== PSAF – Photosystem I reaction center subunit III, chloroplastic, Chlamydomonas reinhardtii [P12356] ==

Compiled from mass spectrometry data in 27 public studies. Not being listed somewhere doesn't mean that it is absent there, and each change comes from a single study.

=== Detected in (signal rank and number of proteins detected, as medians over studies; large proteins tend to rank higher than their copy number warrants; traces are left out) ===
cultured cells | #32 of 2300 (21 studies, middle half 20 to 59)

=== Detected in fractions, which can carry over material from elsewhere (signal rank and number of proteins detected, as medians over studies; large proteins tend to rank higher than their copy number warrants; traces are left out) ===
cultured cells, thylakoids | #15 of 2200 (1 study)
chloroplasts, thylakoid membranes | #12 of 380 (1 study)
cultured cells, thylakoid membranes | #25 of 1300 (1 study)
thylakoids, BN-PAGE gel region | #24 of 820 (1 study)
cultured cells, membranes | #50 of 1800 (1 study)
chloroplasts, low-density membrane | #30 of 210 (1 study)
cultured cells, lipid droplets | #53 of 390 (1 study)
cilia | #140 of 1100 (1 study)

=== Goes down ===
Chlamydomonas reinhardtii cells grown photoautotrophically in TP medium (strains CC-124, CC-125 and CC-4375 IFT46::YFP) | high light for 24 h vs normal light | 2.1x (n=12)

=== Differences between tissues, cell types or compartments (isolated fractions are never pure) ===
chloroplast membrane fractions from Chlamydomonas reinhardtii cells | low-density membrane vs thylakoid membrane | 17x lower (n=2)

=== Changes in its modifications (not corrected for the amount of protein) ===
T223 phosphorylation (P12356): Chlamydomonas reinhardtii cells | PetD ΔN vs wild type | 4.3x lower (n=4)